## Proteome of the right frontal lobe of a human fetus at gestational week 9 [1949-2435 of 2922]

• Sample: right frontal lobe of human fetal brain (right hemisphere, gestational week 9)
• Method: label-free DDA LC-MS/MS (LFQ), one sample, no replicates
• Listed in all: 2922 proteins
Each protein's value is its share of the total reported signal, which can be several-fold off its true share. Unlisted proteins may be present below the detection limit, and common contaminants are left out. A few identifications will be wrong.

rank	gene	accession	amount (ppm)
1949	SH3GLB2	Q9NR46	60
1950	DFFA	O00273	60
1951	NELFB	Q8WX92	60
1952	SRGAP3	O43295	60
1953	SMARCAD1	Q9H4L7	60
1954	ARL8A	Q96BM9	60
1955	TRIM33	Q9UPN9	59
1956	EFNB2	P52799	59
1957	SRM	P19623	59
1958	DCTN5	Q9BTE1	59
1959	THOC2	Q8NI27	59
1960	DNM1L	O00429	59
1961	PRR36	Q9H6K5	59
1962	TIMM13	Q9Y5L4	59
1963	PITPNA	Q00169	59
1964	SYMPK	Q92797	59
1965	POLR2G	P62487	59
1966	BID	P55957	59
1967	VANGL2	Q9ULK5	59
1968	U2SURP	O15042	59
1969	TLN2	Q9Y4G6	58
1970	TMEM43	Q9BTV4	58
1971	APP	P05067	58
1972	DCTN6	O00399	58
1973	MAP1S	Q66K74	58
1974	PPP3CB	P16298	58
1975	SLC25A12	O75746	58
1976	NIT1	Q86X76	58
1977	ACYP1	P07311	58
1978	FKBP8	Q14318	58
1979	UTP20	O75691	58
1980	PPP4R3A	Q6IN85	58
1981	YTHDC1	Q96MU7	58
1982	RFC4	P35249	57
1983	DAG1	Q14118	57
1984	LGALSL	Q3ZCW2	57
1985	ARPC1B	O15143	57
1986	EXOC8	Q8IYI6	57
1987	MORC2	Q9Y6X9	57
1988	YKT6	O15498	57
1989	TSC22D2	O75157	57
1990	ZNF512	Q96ME7	57
1991	DHCR7	Q9UBM7	57
1992	PCYOX1	Q9UHG3	57
1993	SARS2	Q9NP81	57
1994	MTAP	Q13126	57
1995	DPF2	Q92785	57
1996	DMAP1	Q9NPF5	57
1997	RBPJ	Q06330	57
1998	DHCR24	Q15392	57
1999	ILK	Q13418	57
2000	IQGAP2	Q13576	56
2001	NUP85	Q9BW27	56
2002	FXR2	P51116	56
2003	ARHGEF7	Q14155	56
2004	APPL2	Q8NEU8	56
2005	MFAP1	P55081	56
2006	PPIL4	Q8WUA2	56
2007	DCK	P27707	56
2008	ATAD3A	Q9NVI7	56
2009	NAGA	P17050	56
2010	LMAN2L	Q9H0V9	56
2011	SVIL	O95425	56
2012	ARL2	P36404	56
2013	PPP2R2A	P63151	56
2014	PTP4A2	Q12974	56
2015	NDUFB7	P17568	56
2016	AGAP3	Q96P47	55
2017	SCAMP3	O14828	55
2018	GAS1	P54826	55
2019	SCAF4	O95104	55
2020	FAM162A	Q96A26	55
2021	XPOT	O43592	55
2022	CPNE2	Q96FN4	55
2023	SMCHD1	A6NHR9	55
2024	NAV1	Q8NEY1	55
2025	BPNT1	O95861	55
2026	RDH11	Q8TC12	55
2027	CLVS1	Q8IUQ0	55
2028	BRD3	Q15059	55
2029	PTPN1	P18031	55
2030	CUL4A	Q13619	55
2031	PPL	O60437	55
2032	LMAN1	P49257	55
2033	RNASEH2C	Q8TDP1	55
2034	ASF1A	Q9Y294	55
2035	SNAP91	O60641	55
2036	VPS4B	O75351	55
2037	COX6C	P09669	54
2038	PSMD5	Q16401	54
2039	KIF4A/KIF4B	O95239	54
2040	PARVA	Q9NVD7	54
2041	CLASP2	O75122	54
2042	SMARCD1	Q96GM5	54
2043	CCDC47	Q96A33	54
2044	NDUFAB1	O14561	54
2045	AGPS	O00116	54
2046	SESTD1	Q86VW0	54
2047	CCDC124	Q96CT7	54
2048	EPN1	Q9Y6I3	54
2049	CYP51A1	Q16850	53
2050	PSMD9	O00233	53
2051	GSTK1	Q9Y2Q3	53
2052	NECTIN2	Q92692	53
2053	RASSF2	P50749	53
2054	ESYT1	Q9BSJ8	53
2055	PTPN23	Q9H3S7	53
2056	CUL5	Q93034	53
2057	KIFBP	Q96EK5	53
2058	ESAM	Q96AP7	53
2059	CUL4B	Q13620	53
2060	QNG1	Q5T6V5	53
2061	TTC5	Q8N0Z6	53
2062	RAB5A	P20339	53
2063	TRAPPC3	O43617	53
2064	GMPR2	Q9P2T1	53
2065	LRP1	Q07954	53
2066	GPRIN1	Q7Z2K8	53
2067	UBR7	Q8N806	53
2068	QTRT1	Q9BXR0	53
2069	GNL1	P36915	52
2070	UBXN7	O94888	52
2071	NAA50	Q9GZZ1	52
2072	OSBP	P22059	52
2073	NAA15	Q9BXJ9	52
2074	TAOK1	Q7L7X3	52
2075	SAFB2	Q14151	52
2076	HTATSF1	O43719	52
2077	RAB4A	P20338	52
2078	UQCRQ	O14949	52
2079	C11orf54	Q9H0W9	52
2080	MAPK8IP3	Q9UPT6	52
2081	TIMM44	O43615	52
2082	SDHB	P21912	52
2083	GSTA4	O15217	52
2084	GLUL	P15104	52
2085	AKR1C1/AKR1C3	Q04828	51
2086	GINS4	Q9BRT9	51
2087	TFCP2	Q12800	51
2088	CYB5A	P00167	51
2089	LIG3	P49916	51
2090	CAMK1D/CAMK1	Q8IU85	51
2091	CWC27	Q6UX04	51
2092	BAX	Q07812	51
2093	CDK5RAP3	Q96JB5	51
2094	CDC73	Q6P1J9	51
2095	KIF3A	Q9Y496	51
2096	HDAC1	Q13547	51
2097	POLR2E	P19388	51
2098	CSK	P41240	51
2099	PBRM1	Q86U86	51
2100	BAG6	P46379	51
2101	PEPD	P12955	51
2102	SARM1	Q6SZW1	51
2103	MBOAT7	Q96N66	51
2104	AGK	Q53H12	51
2105	CUL1	Q13616	51
2106	GINS1	Q14691	51
2107	AKT3	Q9Y243	51
2108	CAPN2	P17655	51
2109	BAIAP2	Q9UQB8	51
2110	HEBP2	Q9Y5Z4	51
2111	SPTLC1	O15269	51
2112	PRAF2	O60831	51
2113	NID1	P14543	50
2114	TMED5	Q9Y3A6	50
2115	NUP54	Q7Z3B4	50
2116	FRG1	Q14331	50
2117	MORF4L1	Q9UBU8	50
2118	NDUFB4	O95168	50
2119	POLD1	P28340	50
2120	TM9SF3	Q9HD45	50
2121	RSF1	Q96T23	50
2122	BROX	Q5VW32	50
2123	PYCR2	Q96C36	50
2124	LLPH	Q9BRT6	50
2125	MRPS30	Q9NP92	50
2126	STRN	O43815	50
2127	PITPNC1	Q9UKF7	50
2128	IPO4	Q8TEX9	50
2129	LUC7L	Q9NQ29	49
2130	NDUFB6	O95139	49
2131	DKC1	O60832	49
2132	TYMS	P04818	49
2133	TKFC	Q3LXA3	49
2134	ITSN1	Q15811	49
2135	CHMP7	Q8WUX9	49
2136	SIN3A	Q96ST3	49
2137	NUP107	P57740	49
2138	MSI2	Q96DH6	49
2139	RAB3GAP1	Q15042	49
2140	LDB1	Q86U70	49
2141	SKIC2	Q15477	49
2142	PRKAG1	P54619	49
2143	ISY1	Q9ULR0	49
2144	PPIG	Q13427	48
2145	CETN2	P41208	48
2146	PRRC2A	P48634	48
2147	RPL32	P62910	48
2148	MICAL1	Q8TDZ2	48
2149	EFL1	Q7Z2Z2	48
2150	SUMF2	Q8NBJ7	48
2151	EPHA5	P54756	48
2152	TNPO3	Q9Y5L0	48
2153	POLR2I	P36954	48
2154	ECI2	O75521	48
2155	ZNF638	Q14966	48
2156	BCR	P11274	48
2157	MLST8	Q9BVC4	48
2158	THSD7A	Q9UPZ6	48
2159	RNF20	Q5VTR2	47
2160	DCLK2	Q8N568	47
2161	STRN4	Q9NRL3	47
2162	SEC61A1	P61619	47
2163	MAP1A	P78559	47
2164	TNC	P24821	47
2165	FLNC	Q14315	47
2166	UBE2C	O00762	47
2167	EXOSC10	Q01780	47
2168	SRSF5	Q13243	47
2169	SEPTIN8	Q92599	47
2170	KIF21B	O75037	47
2171	CSNK1E	P49674	47
2172	FAM120A	Q9NZB2	47
2173	PCCA	P05165	47
2174	GALK1	P51570	47
2175	FAHD2A/FAHD2B	Q96GK7	47
2176	NUP133	Q8WUM0	47
2177	MARK1	Q9P0L2	47
2178	BOD1L1/BOD1	Q8NFC6	47
2179	ELMO2	Q96JJ3	47
2180	TIPRL	O75663	47
2181	LRRC57	Q8N9N7	47
2182	DLG5	Q8TDM6	46
2183	MAPKAPK3/MAPKAPK2/TSSK3/…	Q16644	46
2184	DDOST	P39656	46
2185	LARP7	Q4G0J3	46
2186	ABCF2	Q9UG63	46
2187	NUCB1	Q02818	46
2188	QRICH1	Q2TAL8	46
2189	NCAPG2	Q86XI2	46
2190	XPO5	Q9HAV4	46
2191	BCAS2	O75934	46
2192	PLXNA2	O75051	46
2193	PAPOLA	P51003	46
2194	NUDCD3	Q8IVD9	46
2195	STRN3	Q13033	46
2196	NDUFB8	O95169	46
2197	LRRC40	Q9H9A6	46
2198	OARD1	Q9Y530	46
2199	UMPS	P11172	46
2200	PPWD1	Q96BP3	46
2201	EIF2A	Q9BY44	46
2202	NDUFA3	O95167	46
2203	NDRG1	Q92597	46
2204	WDR47	O94967	45
2205	PPID	Q08752	45
2206	SNW1	Q13573	45
2207	MESD	Q14696	45
2208	CORO1B	Q9BR76	45
2209	MTR	Q99707	45
2210	SCYL1	Q96KG9	45
2211	UBE2O	Q9C0C9	45
2212	ARL1	P40616	45
2213	SH3GLB1	Q9Y371	45
2214	ZNF219	Q9P2Y4	45
2215	NUP50	Q9UKX7	45
2216	MIX23	Q4VC31	45
2217	SYNRG	Q9UMZ2	45
2218	C3	P01024	45
2219	RAVER1	Q8IY67	45
2220	COA3	Q9Y2R0	45
2221	SEC23IP	Q9Y6Y8	45
2222	ZC3H14	Q6PJT7	45
2223	NUDCD1	Q96RS6	45
2224	PEX19	P40855	45
2225	MPI	P34949	45
2226	ASNS	P08243	44
2227	ATP2B2	Q01814	44
2228	PCIF1	Q9H4Z3	44
2229	ELP1	O95163	44
2230	IMPA1	P29218	44
2231	NOP2	P46087	44
2232	SH3GL2	Q99962	44
2233	MMUT	P22033	44
2234	WDR12	Q9GZL7	44
2235	FLOT2	Q14254	44
2236	SPAG9	O60271	44
2237	ALDH5A1	P51649	44
2238	SORBS2	O94875	44
2239	BCAT1	P54687	44
2240	TRRAP	Q9Y4A5	44
2241	AP1M1	Q9BXS5	44
2242	NIPSNAP3A	Q9UFN0	44
2243	DHX36	Q9H2U1	44
2244	OSGEP	Q9NPF4	44
2245	PKIA	P61925	44
2246	DHX57	Q6P158	44
2247	GABPA	Q06546	44
2248	UFC1	Q9Y3C8	43
2249	VAT1L	Q9HCJ6	43
2250	RIC8A	Q9NPQ8	43
2251	SBF1	O95248	43
2252	MCRIP1	C9JLW8	43
2253	RAB23	Q9ULC3	43
2254	RFX3/RFX2	P48380	43
2255	ARL15	Q9NXU5	43
2256	MRPL37	Q9BZE1	43
2257	VPS45	Q9NRW7	43
2258	DCAKD	Q8WVC6	43
2259	NCSTN	Q92542	43
2260	RAB9A	P51151	43
2261	NRDC	O43847	43
2262	SURF4	O15260	43
2263	ZC3HAV1L	Q96H79	43
2264	AMPH	P49418	43
2265	ASPH	Q12797	43
2266	STAG1	Q8WVM7	43
2267	HM13	Q8TCT9	43
2268	NUDT16L1	Q9BRJ7	43
2269	USP11	P51784	43
2270	RFC5	P40937	43
2271	UBR5	O95071	42
2272	TENM4	Q6N022	42
2273	SAP30BP	Q9UHR5	42
2274	COA6	Q5JTJ3	42
2275	ARIH1	Q9Y4X5	42
2276	NOL4L	Q96MY1	42
2277	KHDRBS3	O75525	42
2278	CARM1	Q86X55	42
2279	RBM42	Q9BTD8	42
2280	SLC1A2	P43004	42
2281	UNK	Q9C0B0	42
2282	C2CD5	Q86YS7	42
2283	GMPPB	Q9Y5P6	42
2284	RFC1	P35251	42
2285	PRPF3	O43395	42
2286	TRIP13	Q15645	42
2287	PGAP1	Q75T13	42
2288	VSNL1	P62760	42
2289	PMF1	Q6P1K2	42
2290	ACAD9	Q9H845	42
2291	DNM1	Q05193	42
2292	DDX18	Q9NVP1	42
2293	LMAN2	Q12907	42
2294	RALB	P11234	41
2295	ABHD16A	O95870	41
2296	EIF2B2	P49770	41
2297	PCID2	Q5JVF3	41
2298	DCAF16	Q9NXF7	41
2299	CMTR1	Q8N1G2	41
2300	ZEB1	P37275	41
2301	GATD1	Q8NB37	41
2302	GRIPAP1	Q4V328	41
2303	ATP1A2	P50993	41
2304	NAMPT	P43490	41
2305	DHX38	Q92620	41
2306	HIBCH	Q6NVY1	41
2307	EXOC1	Q9NV70	41
2308	CRYGD	P07320	41
2309	AMPD2	Q01433	41
2310	EIF2B3	Q9NR50	41
2311	PCYT2	Q99447	41
2312	RNASEH2B	Q5TBB1	41
2313	SAMHD1	Q9Y3Z3	41
2314	STAU2	Q9NUL3	41
2315	HIF1AN	Q9NWT6	41
2316	HSPBP1	Q9NZL4	41
2317	OGFR	Q9NZT2	40
2318	BCL2L13	Q9BXK5	40
2319	GNG8	Q9UK08	40
2320	GNG3	P63215	40
2321	ZW10	O43264	40
2322	LAMA4	Q16363	40
2323	GNAZ	P19086	40
2324	NIBAN2	Q96TA1	40
2325	CD200	P41217	40
2326	CACNA2D1	P54289	40
2327	ITIH1	P19827	40
2328	ZPR1	O75312	40
2329	UBE2H	P62256	40
2330	YAP1	P46937	40
2331	SACM1L	Q9NTJ5	40
2332	HBD	P02042	40
2333	CAPN1	P07384	40
2334	CAB39	Q9Y376	40
2335	PPP1R1B	Q9UD71	40
2336	PLPPR3	Q6T4P5	40
2337	SH3PXD2B	A1X283	39
2338	EBP	Q15125	39
2339	ATP6V0A1	Q93050	39
2340	GET3	O43681	39
2341	COLGALT1	Q8NBJ5	39
2342	IDH3B	O43837	39
2343	CAMK2G	Q13555	39
2344	SCYL2	Q6P3W7	39
2345	SLC25A4	P12235	39
2346	DCUN1D1	Q96GG9	39
2347	TPX2	Q9ULW0	39
2348	NELFCD	Q8IXH7	39
2349	NDUFB3	O43676	39
2350	GTF2F2	P13984	39
2351	EPHA4	P54764	39
2352	RANBP6	O60518	39
2353	GUK1	Q16774	39
2354	SLC25A13	Q9UJS0	39
2355	UBE3A	Q05086	39
2356	ARRB2	P32121	39
2357	NUDT4B/NUDT4	A0A024RBG1	39
2358	NAT10	Q9H0A0	39
2359	DNMT3A	Q9Y6K1	39
2360	ZMPSTE24	O75844	39
2361	RAF1	P04049	39
2362	BPHL	Q86WA6	39
2363	UCHL5	Q9Y5K5	38
2364	HIP1R	O75146	38
2365	MOCS3	O95396	38
2366	WDFY1	Q8IWB7	38
2367	RSRC2	Q7L4I2	38
2368	CCDC22	O60826	38
2369	ATP6V1C1	P21283	38
2370	FMNL2	Q96PY5	38
2371	CYB5R1	Q9UHQ9	38
2372	KIFC1	Q9BW19	38
2373	NUCB2	P80303	38
2374	RNF214	Q8ND24	38
2375	GATM	P50440	38
2376	NMT1	P30419	38
2377	NUDT16	Q96DE0	38
2378	RSU1	Q15404	38
2379	CDK11B/CDK11A	P21127	38
2380	NDUFA11	Q86Y39	38
2381	GALE	Q14376	38
2382	AP3M1	Q9Y2T2	38
2383	FSD1L	Q9BXM9	38
2384	AAK1	Q2M2I8	38
2385	PALLD	Q8WX93	37
2386	GOLPH3	Q9H4A6	37
2387	POLD2	P49005	37
2388	PC	P11498	37
2389	EHMT1	Q9H9B1	37
2390	MYBBP1A	Q9BQG0	37
2391	ZC3H4	Q9UPT8	37
2392	MEIS2/MEIS1	O14770	37
2393	UBFD1	O14562	37
2394	CTR9	Q6PD62	37
2395	AGPAT1	Q99943	37
2396	THOC3	Q96J01	37
2397	SLC4A1	P02730	37
2398	CPSF2	Q9P2I0	37
2399	MAPK8	P45983	37
2400	ZMYM4	Q5VZL5	37
2401	KIF11	P52732	37
2402	PKN1	Q16512	37
2403	PTPA	Q15257	37
2404	PTGFRN	Q9P2B2	37
2405	H2AX/H2AC1	P16104	37
2406	RCOR1/RCOR3	Q9UKL0	37
2407	DCPS	Q96C86	37
2408	NELFA	Q9H3P2	37
2409	OTULIN	Q96BN8	37
2410	NUP37	Q8NFH4	37
2411	TBCC	Q15814	37
2412	WIPI2	Q9Y4P8	37
2413	SEC23B	Q15437	36
2414	COL5A1	P20908	36
2415	NSD2	O96028	36
2416	MPRIP	Q6WCQ1	36
2417	GCA	P28676	36
2418	CTNND2	Q9UQB3	36
2419	ATL2	Q8NHH9	36
2420	NCS1	P62166	36
2421	ZC3H11A	O75152	36
2422	HELLS	Q9NRZ9	36
2423	WDR37	Q9Y2I8	36
2424	MT-ATP8	P03928	36
2425	EEA1	Q15075	36
2426	EPB41L5	Q9HCM4	36
2427	EXOC6B	Q9Y2D4	36
2428	LIMD1	Q9UGP4	36
2429	SEL1L	Q9UBV2	36
2430	BRSK2	Q8IWQ3	36
2431	PRP4K	Q13523	36
2432	INTS3	Q68E01	36
2433	OPA1	O60313	36
2434	PGM2L1	Q6PCE3	36
2435	SUPT6H	Q7KZ85	36